# Small molecules in human EDTA plasma from a multiethnic cohort by positive-mode LC-HRMS

EDTA blood plasma was collected from adult participants of a large multiethnic cohort. The samples were analysed to study whether exposure to per- and polyfluoroalkyl substances (PFAS) relates to nonalcoholic fatty liver disease and liver cancer. Plasma was extracted with cold acetonitrile and analysed by reversed-phase liquid chromatography with high-resolution mass spectrometry in positive ion mode. The method combines targeted quantitation of known compounds with untargeted detection of other small molecules.

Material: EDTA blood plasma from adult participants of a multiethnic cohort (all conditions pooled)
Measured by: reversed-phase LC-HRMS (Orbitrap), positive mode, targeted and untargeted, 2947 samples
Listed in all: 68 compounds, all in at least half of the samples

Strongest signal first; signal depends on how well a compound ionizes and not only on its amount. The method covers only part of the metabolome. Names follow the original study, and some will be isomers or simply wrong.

1. Isoleucine or Leucine [found in 2941 of 2947]
2. Phenylalanine [found in 2946 of 2947]
3. O-Acetylcarnitine [found in 2944 of 2947]
4. Carnitine
5. Proline [found in 2943 of 2947]
6. Tyrosine [found in 2946 of 2947]
7. Glucose or Gulose or myo-Inositol [found in 2944 of 2947]
8. Butyrylcarnitine [found in 2945 of 2947]
9. Uric acid [found in 2946 of 2947]
10. CAR 18:1 [found in 2939 of 2947]
11. Caffeine [found in 2543 of 2947]
12. Glutamine
13. CAR 8:1 [found in 2933 of 2947]
14. Theophylline [found in 2734 of 2947]
15. Creatine or Dihydrouracil [found in 2942 of 2947]
16. CAR 3:0 or Propionylcarnitine [found in 2932 of 2947]
17. Arginine [found in 2946 of 2947]
18. Methionine [found in 2938 of 2947]
19. CAR 10:0 [found in 2836 of 2947]
20. Hypoxanthine [found in 2865 of 2947]
21. CAR 18:2 [found in 2946 of 2947]
22. CAR 16:0 [found in 2946 of 2947]
23. 2-Methylbutyrylcarnitine or Isovalerylcarnitine or CAR 5:0 [found in 2935 of 2947]
24. Kynurenine [found in 2942 of 2947]
25. CAR 12:1 [found in 2944 of 2947]
26. CAR 14:1 [found in 2937 of 2947]
27. CAR 8:0 [found in 2791 of 2947]
28. Phenylpyruvic acid [found in 2946 of 2947]
29. Glycochenodeoxycholic acid [found in 2707 of 2947]
30. CAR 12:0 [found in 2911 of 2947]
31. CAR 18:0 [found in 2927 of 2947]
32. 7alpha-Hydroxy-3-oxo-4-cholestenoic acid [found in 2942 of 2947]
33. Isocitric acid [found in 2943 of 2947]
34. Pantothenic acid [found in 2932 of 2947]
35. Methylhistidine [found in 2945 of 2947]
36. Dimethylarginine [found in 2946 of 2947]
37. Cortisol [found in 2942 of 2947]
38. CAR 14:0 [found in 2874 of 2947]
39. Guanidinosuccinic acid [found in 2939 of 2947]
40. Corticosterone [found in 2530 of 2947]
41. Malic acid [found in 2943 of 2947]
42. Indole-3-acetic acid [found in 2798 of 2947]
43. Glycocholic acid [found in 2714 of 2947]
44. Nordeoxycholic acid [found in 2920 of 2947]
45. Biliverdin [found in 2891 of 2947]
46. Methyl indole-3-acetate or Indole-3-propionic acid [found in 2209 of 2947]
47. Indoleacetaldehyde [found in 2937 of 2947]
48. 7-Ketocholesterol or 7alpha-Hydroxy-4-cholesten-3-one [found in 2807 of 2947]
49. Ursodeoxycholic acid [found in 2778 of 2947]
50. Cinnamoylglycine [found in 2945 of 2947]
51. CAR 12:0;OH [found in 2904 of 2947]
52. Inosine [found in 2423 of 2947]
53. Glutarylcarnitine [found in 2850 of 2947]
54. Sorbitol or Mannitol [found in 1846 of 2947]
55. Cortisone [found in 2926 of 2947]
56. Guanidoacetic acid [found in 2653 of 2947]
57. Uridine [found in 2923 of 2947]
58. N-alpha-Acetyllysine [found in 2776 of 2947]
59. N-Acetyltyrosine [found in 2803 of 2947]
60. Succinylcarnitine [found in 2775 of 2947]
61. Taurochenodeoxycholic acid or Taurodeoxycholic acid [found in 1876 of 2947]
62. CAR 16:0;OH [found in 2892 of 2947]
63. 3alpha,11beta,17,21-Tetrahydroxy-5beta-pregnan-20-one [found in 2923 of 2947]
64. N-Acetylglucosamine [found in 2505 of 2947]
65. N-Acetyltryptophan [found in 2906 of 2947]
66. Riboflavin [found in 2085 of 2947]
67. dGMP [found in 1776 of 2947]
68. Biotin [found in 2384 of 2947]

Branched-chain amino acids and phenylalanine give the strongest signals, and acylcarnitines run through the list, from free carnitine and acetylcarnitine to long-chain species such as CAR 18:1. Caffeine and its metabolite theophylline reflect coffee and tea intake. Signal in this mode also depends strongly on how well each compound ionizes, so the ranks do not mirror plasma concentrations.